Title: RPL22 Large ribosomal subunit protein eL22 in Gallus gallus

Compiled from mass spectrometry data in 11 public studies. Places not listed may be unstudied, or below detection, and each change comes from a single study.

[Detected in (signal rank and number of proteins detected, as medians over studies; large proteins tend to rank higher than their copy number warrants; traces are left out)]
chondrogenic micromass culture	no. 140 of 5900 (1 study)
DT40 cells	no. 160 of 5100 (2 studies, 120 to 210)
skeletal muscle	no. 160 of 1000 (1 study)
liver	no. 310 of 3300 (2 studies, 200 to 420)
egg tooth	no. 210 of 1400 (1 study)
DF-1 cells (Gallus gallus with Infectious bursal disease virus)	no. 320 of 2900 (1 study)
brain	no. 480 of 6300 (1 study)
upper beak epithelium	no. 260 of 1500 (1 study)
embryonic fibroblasts	no. 400 of 2300 (1 study)
DF-1 cells	no. 520 of 2800 (1 study)
bursa of Fabricius (Gallus gallus with Reticuloendotheliosis virus)	no. 1700 of 5600 (1 study)

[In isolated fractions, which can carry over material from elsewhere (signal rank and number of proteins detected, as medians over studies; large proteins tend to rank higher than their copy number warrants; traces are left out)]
DT40 cells, chromatin	no. 89 of 4200 (1 study)

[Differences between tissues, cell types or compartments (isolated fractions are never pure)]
migrasomes (collagen) vs cell body — Gallus gallus embryo cells — 1.4x higher (n=3)